Title: TGGT1_278280 – WD domain, G-beta repeat-containing protein, Toxoplasma gondii

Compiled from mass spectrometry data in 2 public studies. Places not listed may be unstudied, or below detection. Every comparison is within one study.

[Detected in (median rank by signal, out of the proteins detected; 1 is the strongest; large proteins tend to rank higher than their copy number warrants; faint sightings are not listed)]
  tachyzoites | no. 2700 of 5300 (1 study)

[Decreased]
  Toxoplasma gondii GT1 tachyzoites purified from infected human foreskin fibroblast cultures | iron depletion (deferoxamine) vs control | 6.6-fold (n=3)
  Toxoplasma gondii tachyzoites (RH dKU80 background) complemented with TgPRO, grown in human fibroblasts and isolated | 1% oxygen vs 21% oxygen, in parasites with wild-type TgPRO | 1.3-fold (n=3)